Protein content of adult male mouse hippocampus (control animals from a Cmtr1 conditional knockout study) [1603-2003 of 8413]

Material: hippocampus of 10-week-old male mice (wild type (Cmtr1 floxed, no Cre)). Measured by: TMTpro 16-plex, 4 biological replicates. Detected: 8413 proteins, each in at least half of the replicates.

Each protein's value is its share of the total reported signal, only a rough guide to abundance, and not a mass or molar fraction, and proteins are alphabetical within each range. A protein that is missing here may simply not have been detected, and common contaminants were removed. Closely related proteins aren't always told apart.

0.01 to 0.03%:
- Acetoacetyl-CoA synthetase (Aacs)
- ATP-dependent translocase ABCB1 (Abcb1a)
- ATP-binding cassette sub-family D member 3 (Abcd3)
- ATP-binding cassette sub-family F member 1 (Abcf1)
- Monoacylglycerol lipase ABHD6 (Abhd6)
- Short/branched chain specific acyl-CoA dehydrogenase, mitochondrial (Acadsb)
- Acetyl-CoA acetyltransferase, cytosolic (Acat2)
- Acyl-coenzyme A thioesterase 11 (Acot11)
- Acyl-coenzyme A thioesterase 13 (Acot13)
- Acyl-coenzyme A thioesterase 9, mitochondrial (Acot9)
- Malonate--CoA ligase ACSF3, mitochondrial (Acsf3)
- Acetyl-coenzyme A synthetase 2-like, mitochondrial (Acss1)
- Propionate--CoA ligase (Acss2)
- Adenylate cyclase type 5 (Adcy5)
- Adhesion G protein-coupled receptor B2 (Adgrb2)
- ADP-ribosylhydrolase ARH1 (Adprh)
- Arf-GAP with GTPase, ANK repeat and PH domain-containing protein 3 (Agap3)
- Protein argonaute-2 (Ago2)
- 1-acyl-sn-glycerol-3-phosphate acyltransferase delta (Agpat4)
- Aminoacyl tRNA synthase complex-interacting multifunctional protein 1 (Aimp1)
- AH receptor-interacting protein (Aip)
- Aldo-keto reductase family 1, member B10 (aldose reductase) (Akr1b10)
- Aflatoxin B1 aldehyde reductase member 2 (Akr7a2)
- Annexin A3 (Anxa3)
- AP-3 complex subunit mu-2 (Ap3m2)
- Adenomatous polyposis coli protein (Apc)
- Apoptosis inhibitor 5 (Api5)
- Apolipoprotein A-I (Apoa1)
- Brefeldin A-inhibited guanine nucleotide-exchange protein 2 (Arfgef2)
- Arfaptin-2 (Arfip2)
- Rho GTPase-activating protein 12 (Arhgap12)
- Rho GTPase-activating protein 26 (Arhgap26)
- Rho guanine nucleotide exchange factor 12 (Arhgef12)
- Rho guanine nucleotide exchange factor 6 (Arhgef6)
- AT-rich interactive domain-containing protein 1B (Arid1b)
- E3 ubiquitin-protein ligase ARIH1 (Arih1)
- PRA1 family protein 3 (Arl6ip5)
- Damage-control phosphatase ARMT1 (Armt1)
- Actin-related protein 2/3 complex subunit 4 (Arpc4)
- Outer mitochondrial transmembrane helix translocase (Atad1)
- Autophagy-related protein 2 homolog B (Atg2b)
- Ubiquitin-like modifier-activating enzyme ATG7 (Atg7)
- Sodium/potassium-transporting ATPase subunit beta-3 (Atp1b3)
- V-type proton ATPase subunit S1 (Atp6ap1)
- V-type proton ATPase subunit G 2 (Atp6v1g2)
- Ataxin-2-like protein (Atxn2l)
- Methylglutaconyl-CoA hydratase, mitochondrial (Auh)
- Breast carcinoma-amplified sequence 1 homolog (Bcas1)
- BCAS3 microtubule associated cell migration factor (Bcas3)
- Bcl-2-associated transcription factor 1 (Bclaf1)
- Bridge-like lipid transfer protein family member 3B (Bltp3b)
- Voltage-dependent N-type calcium channel subunit alpha (Cacna1b)
- Voltage-dependent L-type calcium channel subunit alpha (Cacna1c)
- Voltage-dependent calcium channel subunit alpha-2/delta-2 (Cacna2d2)
- Aspartate carbamoyltransferase (Cad)
- Calumenin (Calu)
- Calcium/calmodulin-dependent protein kinase type II subunit gamma (Camk2g)
- Calpain-1 catalytic subunit (Capn1)
- E3 ubiquitin-protein ligase CBL (Cbl)
- Carbonyl reductase [NADPH] 3 (Cbr3)
- Coiled-coil and C2 domain-containing protein 1A (Cc2d1a)
- Cell division cycle and apoptosis regulator protein 1 (Ccar1)
- OX-2 membrane glycoprotein (Cd200)
- Cyclin-dependent kinase 16 (Cdk16)
- Phosphatidate cytidylyltransferase 2 (Cds2)
- Choline/ethanolamine kinase (Chkb)
- Charged multivesicular body protein 2a (Chmp2a)
- Calcineurin B homologous protein 1 (Chp1)
- Chloride intracellular channel protein 4 (Clic4)
- CMP-N-acetylneuraminic acid synthase (Cmas)
- UMP-CMP kinase 2, mitochondrial (Cmpk2)
- Contactin-2 (Cntn2)
- COP9 signalosome complex subunit 6 (Cops6)
- Copine-1 (Cpne1)
- Casein kinase I isoform epsilon (Csnk1e)
- Casein kinase II subunit beta (Csnk2b)
- Chondroitin sulfate proteoglycan 5 (Cspg5)
- NADH-cytochrome b5 reductase 1 (Cyb5r1)
- CYFIP-related Rac1 interactor A (Cyria)
- Cytohesin-1 (Cyth1)
- Cytohesin-2 (Cyth2)
- Dystroglycan 1 (Dag1)
- Aspartate--tRNA ligase, mitochondrial (Dars2)
- Lipoamide acyltransferase component of branched-chain alpha-keto acid dehydrogenase complex, mitochondrial (Dbt)
- Dynactin subunit 3 (Dctn3)
- RNA helicase (Ddx23)
- Diacylglycerol kinase delta (Dgkd)
- Diacylglycerol kinase epsilon (Dgke)
- Diacylglycerol kinase iota (Dgki)
- Dehydrogenase/reductase SDR family member 4 (Dhrs4)
- ATP-dependent RNA helicase DHX30 (Dhx30)
- Protein diaphanous homolog 2 (Diaph2)
- DIS3-like exonuclease 2 (Dis3l2)
- DnaJ homolog subfamily C member 7 (Dnajc7)
- Dynamin-2 (Dnm2)
- Dedicator of cytokinesis protein 11 (Dock11)
- Dipeptidyl peptidase 8 (Dpp8)
- Dipeptidyl peptidase 9 (Dpp9)
- Cytoplasmic dynein 1 intermediate chain 2 (Dync1i2)
- EH domain-containing protein 4 (Ehd4)
- Eukaryotic translation initiation factor 2 subunit 2 (Eif2s2)
- Eukaryotic translation initiation factor 3 subunit J-B (Eif3j2)
- Eukaryotic translation initiation factor 5B (Eif5b)
- Protein enabled homolog (Enah)
- Enolase-phosphatase E1 (Enoph1)
- Ephrin type-B receptor 2 (Ephb2)
- Epoxide hydrolase (Ephx1)
- Bifunctional epoxide hydrolase 2 (Ephx2)
- ERI1 exoribonuclease 3 (Eri3)
- Endoplasmic reticulum resident protein 29 (Erp29)
- Endoplasmic reticulum resident protein 44 (Erp44)
- S-formylglutathione hydrolase (Esd)
- Oxaloacetate tautomerase Fahd2a, mitochondrial (Fahd2a)
- Constitutive coactivator of PPAR-gamma-like protein 2 (Fam120c)
- rRNA 2'-O-methyltransferase fibrillarin (Fbl)
- F-box only protein 41 (Fbxo41)
- Farnesyl pyrophosphate synthase (Fdps)
- Peptidyl-prolyl cis-trans isomerase FKBP2 (Fkbp2)
- Protein flightless-1 homolog (Flii)
- Fibronectin type III and SPRY domain-containing protein 1 (Fsd1)
- RNA-binding protein FUS (Fus)
- RNA-binding protein FXR1 (Fxr1)
- Gamma-aminobutyric acid receptor subunit beta-1 (Gabrb1)
- Growth arrest-specific protein 7 (Gas7)
- 1,4-alpha-glucan-branching enzyme (Gbe1)
- Ganglioside-induced differentiation-associated protein 1-like 1 (Gdap1l1)
- ATPase GET3 (Get3)
- ADP-ribosylation factor-binding protein GGA1 (Gga1)
- Glutaredoxin-3 (Glrx3)
- Predicted gene 20521 (Gm20521)
- GDP-mannose 4,6 dehydratase (Gmds)
- GMP reductase 1 (Gmpr)
- Guanine nucleotide-binding protein subunit alpha-11 (Gna11)
- Glypican-1 (Gpc1)
- Growth factor receptor-bound protein 2 (Grb2)
- Glycogen synthase kinase-3 alpha (Gsk3a)
- Glutathione reductase, mitochondrial (Gsr)
- GTP-binding protein 1 (Gtpbp1)
- Histone H1.4 (H1-4)
- Histone deacetylase 1 (Hdac1)
- Hepatoma-derived growth factor-related protein 3 (Hdgfl3)
- HEAT repeat-containing protein 5B (Heatr5b)
- Adenosine 5'-monophosphoramidase HINT1 (Hint1)
- Adenosine 5'-monophosphoramidase HINT2 (Hint2)
- Heme oxygenase 2 (Hmox2)
- Heterogeneous nuclear ribonucleoprotein D-like (Hnrnpdl)
- Heterogeneous nuclear ribonucleoprotein L-like (Hnrnpll)
- Hemopexin (Hpx)
- Peroxisomal multifunctional enzyme type 2 (Hsd17b4)
- Basement membrane-specific heparan sulfate proteoglycan core protein (Hspg2)
- Hyccin 2 (Hycc2)
- Protein Red (Ik)
- Immunoglobulin-like domain-containing receptor 2 (Ildr2)
- Inosine-5'-monophosphate dehydrogenase 2 (Impdh2)
- Inositol polyphosphate 1-phosphatase (Inpp1)
- Inositol polyphosphate-5-phosphatase A (Inpp5a)
- Phosphatidylinositol 4,5-bisphosphate 5-phosphatase A (Inpp5j)
- IQ motif and SEC7 domain-containing protein 3 (Iqsec3)
- Inosine triphosphate pyrophosphatase (Itpa)
- Janus kinase and microtubule-interacting protein 3 (Jakmip3)
- Kv channel-interacting protein 4 (Kcnip4)
- BK channel (Kcnma1)
- Potassium voltage-gated channel subfamily KQT member 2 (Kcnq2)
- Kinase D-interacting substrate 220 (Kidins220)
- Kinesin-like protein KIF3B (Kif3b)
- Probable leucine--tRNA ligase, mitochondrial (Lars2)
- LIM and SH3 domain protein 1 (Lasp1)
- Plastin-2 (Lcp1)
- Galectin-related protein (Lgalsl)
- LIM and calponin homology domains-containing protein 1 (Limch1)
- Leucine-rich repeat and immunoglobulin-like domain-containing nogo receptor-interacting protein 1 (Lingo1)
- Leucine-rich repeat-containing protein 57 (Lrrc57)
- Volume-regulated anion channel subunit LRRC8A (Lrrc8a)
- E3 ubiquitin-protein ligase listerin (Ltn1)
- Luc7-like protein 3 (Luc7l3)
- Lysosomal-trafficking regulator (Lyst)
- Core histone macro-H2A.2 (Macroh2a2)
- Membrane-associated guanylate kinase, WW and PDZ domain-containing protein 1 (Magi1)
- MAP7 domain-containing protein 1 (Map7d1)
- Microtubule-associated serine/threonine-protein kinase 1 (Mast1)
- Methylcrotonoyl-CoA carboxylase subunit alpha, mitochondrial (Mccc1)
- Methylcrotonoyl-CoA carboxylase beta chain, mitochondrial (Mccc2)
- Enoyl-[acyl-carrier-protein] reductase, mitochondrial (Mecr)
- Methionine aminopeptidase 2 (Metap2)
- Malectin (Mlec)
- Mannose-6-phosphate isomerase (Mpi)
- Ras-related protein M-Ras (Mras)
- Myocardin-related transcription factor B (Mrtfb)
- Metastasis-associated protein MTA2 (Mta2)
- Protein LYRIC (Mtdh)
- NADH-ubiquinone oxidoreductase chain 1 (Mtnd1)
- Metaxin (Mtx1)
- Metaxin (Mtx3)
- Myosin light chain kinase, smooth muscle (Mylk)
- NEDD8-activating enzyme E1 regulatory subunit (Nae1)
- N-acetylneuraminate-9-phosphate synthase (Nans)
- Probable N-acetyltransferase 14 (Nat14)
- Nuclear receptor coactivator 7 (Ncoa7)
- NADH dehydrogenase [ubiquinone] 1 alpha subcomplex subunit 7 (Ndufa7)
- Acyl carrier protein (Ndufab1)
- NADH dehydrogenase [ubiquinone] 1 beta subcomplex subunit 7 (Ndufb7)
- Ephexin-1 (Ngef)
- NIF3-like protein 1 (Nif3l1)
- Protein NipSnap homolog 3B (Nipsnap3b)
- Nucleolar protein 56 (Nop56)
- Neurogranin (Nrgn)
- NMDA receptor synaptonuclear-signaling and neuronal migration factor (Nsmf)
- 5'(3')-deoxyribonucleotidase, cytosolic type (Nt5c)
- Tyrosine-protein kinase receptor (Ntrk3)
- Nucleobindin-1 (Nucb1)
- Cleavage and polyadenylation specificity factor subunit 5 (Nudt21)
- Diphosphoinositol polyphosphate phosphohydrolase 1 (Nudt3)
- Numb-like protein (Numbl)
- Nucleoporin 205 (Nup205)
- OCIA domain-containing protein 1 (Ociad1)
- Oxysterol-binding protein-related protein 8 (Osbpl8)
- Polyadenylate-binding protein (Pabpc4)
- Protein-arginine deiminase type-2 (Padi2)
- Polyadenylate-binding protein-interacting protein 1 (Paip1)
- 4'-phosphopantetheine phosphatase (Pank4)
- ProSAAS (Pcsk1n)
- Programmed cell death protein 10 (Pdcd10)
- 3',5'-cyclic-AMP phosphodiesterase 4A (Pde4a)
- Protein disulfide-isomerase A6 (Pdia6)
- 3-phosphoinositide-dependent protein kinase 1 (Pdpk1)
- PiggyBac transposable element-derived protein 5 (Pgbd5)
- Phosphatidylinositol-binding clathrin assembly protein (Picalm)
- Phosphatidylinositol transfer protein beta isoform (Pitpnb)
- PI-PLC X domain-containing protein 3 (Plcxd3)
- 5'-3' exonuclease PLD3 (Pld3)
- Pyridoxal phosphate homeostasis protein (Plpbp)
- Plexin-B2 (Plxnb2)
- Plexin-C1 (Plxnc1)
- Plexin-D1 (Plxnd1)
- Mitochondrial-processing peptidase subunit alpha (Pmpca)
- PNMA-like 2 (Pnmal2)
- Purine nucleoside phosphorylase (Pnp)
- Inositol hexakisphosphate and diphosphoinositol-pentakisphosphate kinase 1 (Ppip5k1)
- Protein phosphatase 1H (Ppm1h)
- Serine/threonine-protein phosphatase PP1-beta catalytic subunit (Ppp1cb)
- Apoptosis-stimulating of p53 protein 1 (Ppp1r13b)
- Acetyl-CoA carboxylase kinase (Prkaa1)
- cAMP-dependent protein kinase type II-beta regulatory subunit (Prkar2b)
- Proline-rich transmembrane protein 2 (Prrt2)
- Exopolyphosphatase PRUNE1 (Prune1)
- PH and SEC7 domain-containing protein 1 (Psd)
- Proteasome subunit alpha type-2 (Psma2)
- Proteasome subunit alpha type-5 (Psma5)
- Proteasome subunit beta type-3 (Psmb3)
- Proteasome subunit beta type-6 (Psmb6)
- 26S proteasome regulatory subunit 10B (Psmc6)
- 26S proteasome non-ATPase regulatory subunit 12 (Psmd12)
- 26S proteasome non-ATPase regulatory subunit 14 (Psmd14)
- 26S proteasome non-ATPase regulatory subunit 4 (Psmd4)
- 26S proteasome non-ATPase regulatory subunit 5 (Psmd5)
- 26S proteasome non-ATPase regulatory subunit 7 (Psmd7)
- 26S proteasome non-ATPase regulatory subunit 8 (Psmd8)
- Paraspeckle component 1 (Pspc1)
- Phosphatidylinositol 3,4,5-trisphosphate 3-phosphatase and dual-specificity protein phosphatase PTEN (Pten)
- Parathymosin (Ptms)
- Pleiotrophin (Ptn)
- Protein tyrosine phosphatase type IVA 2 (Ptp4a2)
- Serine/threonine-protein phosphatase 2A activator (Ptpa)
- Receptor-type tyrosine-protein phosphatase (Ptpre)
- Receptor-type tyrosine-protein phosphatase N2 (Ptprn2)
- Poly(U)-binding-splicing factor PUF60 (Puf60)
- Glutamine--tRNA ligase (Qars1)
- Rab11 family-interacting protein 2 (Rab11fip2)
- Rab11 family-interacting protein 5 (Rab11fip5)
- Ras-related protein Rab-18 (Rab18)
- Rab3 GTPase-activating protein catalytic subunit (Rab3gap1)
- Ras-related protein Rab-4B (Rab4b)
- Ras-related protein Rab-5B (Rab5b)
- Ras-related protein Rab-5C (Rab5c)
- Ras-related protein Ral-A (Rala)
- Ral GTPase-activating protein subunit alpha-1 (Ralgapa1)
- Ran-binding protein 9 (Ranbp9)
- Ras-related protein Rap-1b (Rap1b)
- Rap1 GTPase-activating protein 1 (Rap1gap)
- Ras association (RalGDS/AF-6) and pleckstrin homology domains 1 (Raph1)
- RAS p21 protein activator 1 (Rasa1)
- Ras GTPase-activating protein 3 (Rasa3)
- RB1-inducible coiled-coil protein 1 (Rb1cc1)
- Reticulocalbin-2 (Rcn2)
- Retinol dehydrogenase 14 (Rdh14)
- Regulator of G-protein signaling 14 (Rgs14)
- GTP-binding protein Rheb (Rheb)
- Rho-related GTP-binding protein RhoG (Rhog)
- Chaperone Ric-8A (Ric8a)
- Regulator of microtubule dynamics protein 1 (Rmdn1)
- RING finger protein 214 (Rnf214)
- 60S ribosomal protein L18a (Rpl18a)
- Large ribosomal subunit protein eL28 (Rpl28)
- Large ribosomal subunit protein eL30 (Rpl30)
- Large ribosomal subunit protein eL32 (Rpl32)
- Large ribosomal subunit protein eL34 (Rpl34)
- Dolichyl-diphosphooligosaccharide--protein glycosyltransferase subunit 2 (Rpn2)
- Small ribosomal subunit protein uS8 (Rps15a)
- Small ribosomal subunit protein eS19 (Rps19)
- Ribosomal protein S6 kinase (Rps6ka1)
- RNA transcription, translation and transport factor protein (RTRAF)
- Ryanodine receptor 3 (Ryr3)
- Phosphatidylinositol-3-phosphatase SAC1 (Sacm1l)
- GTP-binding protein SAR1a (Sar1a)
- NAD(+) hydrolase SARM1 (Sarm1)
- Secretogranin-2 (Scg2)
- Secretogranin-3 (Scg3)
- Sodium channel regulatory subunit beta-1 (Scn1b)
- Sterol carrier protein 2 (Scp2)
- Protein transport protein Sec16A (Sec16a)
- Translocation protein SEC62 (Sec62)
- Semaphorin-4D (Sema4d)
- O-phosphoseryl-tRNA(Sec) selenium transferase (Sepsecs)
- Leukocyte elastase inhibitor A (Serpinb1a)
- Serine (or cysteine) peptidase inhibitor, clade B, member 6a (Serpinb6a)
- Protein SET (Set)
- Seizure 6-like protein (Sez6l)
- Sideroflexin-1 (Sfxn1)
- Small glutamine-rich tetratricopeptide repeat-containing protein alpha (Sgta)
- Small glutamine-rich tetratricopeptide repeat-containing protein beta (Sgtb)
- Endophilin-A2 (Sh3gl1)
- Neutral amino acid transporter A (Slc1a4)
- Mitochondrial adenyl nucleotide antiporter SLC25A23 (Slc25a23)
- Long-chain fatty acid transport protein 1 (Slc27a1)
- Long-chain fatty acid transport protein 4 (Slc27a4)
- Probable proton-coupled zinc antiporter SLC30A3 (Slc30a3)
- Zinc transporter ZIP10 (Slc39a10)
- Solute carrier family 7 member 14 (Slc7a14)
- Stromal membrane-associated protein 2 (Smap2)
- Syntaphilin (Snph)
- U2 small nuclear ribonucleoprotein B'' (Snrpb2)
- Alpha-1-syntrophin (Snta1)
- Sorting nexin-12 (Snx12)
- Son of sevenless homolog 1 (Sos1)
- SPARC-like protein 1 (Sparcl1)
- Striated muscle-specific serine/threonine-protein kinase (Speg)
- Protein spire homolog 1 (Spire1)
- Spectrin alpha chain, erythrocytic 1 (Spta1)
- Proto-oncogene tyrosine-protein kinase Src (Src)
- Sorcin (Sri)
- Signal recognition particle subunit SRP68 (Srp68)
- SRSF protein kinase 2 (Srpk2)
- Signal transducing adapter molecule 1 (Stam)
- Syntaxin-12 (Stx12)
- Syntaxin-binding protein 3 (Stxbp3)
- Succinate--CoA ligase [GDP-forming] subunit beta, mitochondrial (Suclg2)
- Sulfotransferase 4A1 (Sult4a1)
- Transcription elongation factor SPT5 (Supt5h)
- Synaptotagmin (Syt2)
- TAR DNA-binding protein 43 (Tardbp)
- Tax1-binding protein 1 homolog (Tax1bp1)
- TBC1 domain family member 13 (Tbc1d13)
- TBC1 domain family member 24 (Tbc1d24)
- TBC1 domain family member 5 (Tbc1d5)
- Transcription elongation factor A protein-like 5 (Tceal5)
- Tectonin beta-propeller repeat-containing protein 1 (Tecpr1)
- Teneurin-3 (Tenm3)
- Transcription factor A, mitochondrial (Tfam)
- TFG protein (Tfg)
- Thrombospondin type-1 domain-containing protein 7A (Thsd7a)
- T-lymphoma invasion and metastasis-inducing protein 1 (Tiam1)
- Transmembrane protein 132B (Tmem132b)
- Transmembrane protein 65 (Tmem65)
- Lamina-associated polypeptide 2, isoforms beta/delta/epsilon/gamma (Tmpo)
- DNA topoisomerase 1 (Top1)
- Tripeptidyl-peptidase 1 (Tpp1)
- Tumor protein p63-regulated gene 1-like protein (Tprg1l)
- TNF receptor-associated factor 3 (Traf3)
- Trafficking protein particle complex subunit 10 (Trappc10)
- Trafficking protein particle complex subunit 9 (Trappc9)
- Tripartite motif-containing protein 3 (Trim3)
- Tuberin (Tsc2)
- Translin (Tsn)
- Protein tweety homolog 1 (Ttyh1)
- Tubulin alpha-1C chain (Tuba1c)
- Tubulin alpha-8 chain (Tuba8)
- Tubulin beta-6 chain (Tubb6)
- Thioredoxin (Txn)
- Splicing factor U2AF 65 kDa subunit (U2af2)
- U2 snRNP-associated SURP motif-containing protein (U2surp)
- UDP-N-acetylhexosamine pyrophosphorylase-like protein 1 (Uap1l1)
- Ubiquitin-associated protein 2-like (Ubap2l)
- Ubiquitin-protein ligase E3C (Ube3c)
- Nucleolar transcription factor 1 (Ubtf)
- UBX domain-containing protein 6 (Ubxn6)
- Ubiquitin carboxyl-terminal hydrolase isozyme L5 (Uchl5)
- Ubiquitin carboxyl-terminal hydrolase 19 (Usp19)
- Ubiquitin carboxyl-terminal hydrolase 8 (Usp8)
- Utrophin (Utrn)
- Synaptic vesicle membrane protein VAT-1 homolog (Vat1)
- Vacuolar protein sorting-associated protein 18 homolog (Vps18)
- Vacuolar protein sorting-associated protein 28 homolog (Vps28)
- Vacuolar protein sorting-associated protein 29 (Vps29)
- VPS35 endosomal protein-sorting factor-like (Vps35l)
- Vacuolar protein sorting-associated protein 52 homolog (Vps52)
- WASH complex subunit 4 (Washc4)
- Actin nucleation-promoting factor WASL (Wasl)
- WD repeat-containing protein 82 (Wdr82)
- Non-specific serine/threonine protein kinase (Wnk2)
- Synaptobrevin homolog YKT6 (Ykt6)
- Zinc finger C2HC domain-containing protein 1A (Zc2hc1a)